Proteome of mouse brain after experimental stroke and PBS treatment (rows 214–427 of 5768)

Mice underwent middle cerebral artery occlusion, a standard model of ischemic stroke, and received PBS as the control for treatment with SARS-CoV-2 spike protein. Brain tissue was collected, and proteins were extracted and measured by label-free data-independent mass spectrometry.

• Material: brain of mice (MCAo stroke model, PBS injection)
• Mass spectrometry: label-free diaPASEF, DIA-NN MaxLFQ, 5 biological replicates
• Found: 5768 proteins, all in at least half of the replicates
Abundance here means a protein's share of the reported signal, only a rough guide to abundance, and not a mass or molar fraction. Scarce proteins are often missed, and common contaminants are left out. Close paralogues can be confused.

Snrpg: 0.086%; Ddt: 0.085%; Rtn4: 0.084%; Lsamp: 0.084%; Ndufa9: 0.084%; Ap2b1: 0.084%; Ndufa10: 0.084%; Napb: 0.083%; Prdx2: 0.083%; Abat: 0.083%; Hmgb1: 0.083%; Atp5pb: 0.083%; Pygb: 0.083%; Sh3glb2: 0.083%; Atp2b2: 0.082%; Pafah1b1: 0.082%; Slc25a3: 0.081%.
Uqcrfs1: 0.081%; Hnrnpk: 0.081%; Prdx1: 0.079%; Ak1: 0.079%; Ndufb6: 0.079%; Tubb4b/Tubb5/Tubb2a/…: 0.079%; Ctnna2: 0.079%; Nipsnap1: 0.078%; Canx: 0.078%; Eef1g: 0.078%; Bcan: 0.077%; Rap1a/Rap1b: 0.077%; Pura: 0.076%; Sh3gl2: 0.076%; Gfap: 0.076%; Ube2n: 0.075%; Dlst: 0.075%.
Slc25a12: 0.075%; Prkaca/Prkacb: 0.075%; Sncb: 0.075%; Gdi2: 0.075%; Actr1a/Actr1b: 0.074%; Ncan: 0.073%; Slc2a1: 0.073%; Acot7: 0.073%; Rpl6: 0.073%; Synj1: 0.072%; Dnaja2: 0.072%; Slc25a5: 0.072%; Bpnt1: 0.072%; Map2: 0.072%; Cadm4: 0.071%; Vapa: 0.071%; Dnajc11: 0.071%.
Vcp: 0.07%; Ap2a2: 0.07%; Ntm: 0.07%; Tufm: 0.07%; Abi2: 0.069%; Gls: 0.069%; Gpd2: 0.069%; Phb2: 0.068%; Psd3: 0.068%; Csnk2a1: 0.068%; Glo1: 0.068%; Rps26: 0.068%; Eef2: 0.067%; Tcp1: 0.067%; Rab14: 0.067%; Rpl27a: 0.067%; Slc3a2: 0.067%.
Ly6h: 0.066%; Ndufa7: 0.066%; Cox5b: 0.066%; Slc4a4: 0.066%; Glud1: 0.066%; Grm3: 0.065%; Npepps: 0.065%; Ndufv1: 0.065%; Srsf3: 0.065%; Syngr3: 0.065%; Lin7a: 0.064%; Rps20: 0.064%; Pcmt1: 0.064%; Reep5: 0.064%; Atp1b2: 0.063%; Mgll: 0.063%; Calm1/Calm2/Calm3: 0.063%.
Sirt2: 0.063%; Actn3/Actn4/Actn1/…: 0.063%; Ncald: 0.062%; Ppp2cb/Ppp2ca: 0.062%; Ap1b1/Ap2b1: 0.062%; Nipsnap2: 0.061%; Rps13: 0.061%; Slc1a3: 0.061%; Atp2b3: 0.061%; Akr1a1: 0.061%; Stip1: 0.061%; Gabarapl1: 0.06%; Septin4: 0.06%; Rps23: 0.06%; Pdhb: 0.059%; Atp2b4: 0.059%; Actr2: 0.059%.
Cmpk1: 0.059%; Hspa1l: 0.059%; Prkcg: 0.058%; Ap2a1: 0.058%; Otub1: 0.058%; Atp6v1d: 0.058%; Fabp5: 0.057%; Cox7b: 0.057%; Gnaq: 0.057%; Actr3: 0.057%; Ran: 0.057%; Vdac3: 0.057%; Lancl1: 0.057%; Cend1: 0.057%; Qdpr: 0.057%; Septin8: 0.057%; Kcnab2: 0.056%.
Pdia3: 0.056%; Arhgdia: 0.056%; Stmn1: 0.056%; Pfn2: 0.055%; Alb: 0.055%; Cotl1: 0.055%; Map1a: 0.055%; Nrcam: 0.055%; Rps4x: 0.055%; Fth1: 0.055%; Cacna2d1: 0.054%; Nefh: 0.054%; Epb41l1: 0.054%; Hnrnpu: 0.054%; Psmb2: 0.053%; Eppk1/Plec: 0.053%; Igsf8: 0.053%.
Slc32a1: 0.053%; Dnm1l: 0.053%; Slc4a10: 0.053%; Alyref: 0.053%; Matr3: 0.053%; Coro1b: 0.053%; Cdc42: 0.053%; Ola1: 0.052%; Eif4a2: 0.052%; Atp6v1c1: 0.052%; Gpm6b: 0.051%; Pcdha6: 0.051%, seen in 4 of 5; Mpp2: 0.051%; Actn1: 0.051%; Txn: 0.051%; Lap3: 0.051%; Hspa4l: 0.051%.
Plec: 0.051%; Psmd7: 0.051%; Fkbp1a: 0.051%; Opa1: 0.051%; Rab15: 0.051%; Actn4: 0.05%; Nrgn: 0.05%; Map2k1: 0.05%; Cask: 0.05%; Ndufb5: 0.05%; Nckap1: 0.05%; H1-4: 0.05%; Bri3bp: 0.05%; Dpysl3: 0.05%; Bdh1: 0.05%; Myh10: 0.049%; Rps3a: 0.049%.
Vsnl1: 0.049%; Myo5a: 0.049%; Capza2: 0.049%; Idh2: 0.049%; Hbb-bs: 0.049%; Epb41l3: 0.049%; Rps15a: 0.049%; Psmd13: 0.048%; Dpp6: 0.048%; L1cam: 0.048%; Usp5: 0.048%; Hnrnpa0: 0.048%; Syngr1: 0.048%; Basp1: 0.047%; Sdha: 0.047%; Tubb2a/Tubb2b: 0.047%; Atp6ap1: 0.047%.
Pdxp: 0.047%; Efhd2: 0.047%; Abhd12: 0.047%; Map6: 0.047%; Endod1: 0.047%; Rap1gds1: 0.047%; Hagh: 0.046%; Atcay: 0.046%; Acp1: 0.046%; Dnaja1: 0.046%; Cttn: 0.046%; Rab11b: 0.046%; Fsd1: 0.046%; Gnb1: 0.046%; Pc: 0.045%; Slc2a3: 0.045%; Bin1: 0.045%.
Ephb6: 0.045%; Rpl3: 0.045%; Anxa6: 0.045%; Idh1: 0.045%; Gnai1: 0.045%; Prkar2b: 0.045%; Eif5a: 0.045%; Cap1: 0.045%; Rab3a: 0.045%; Vapb: 0.045%.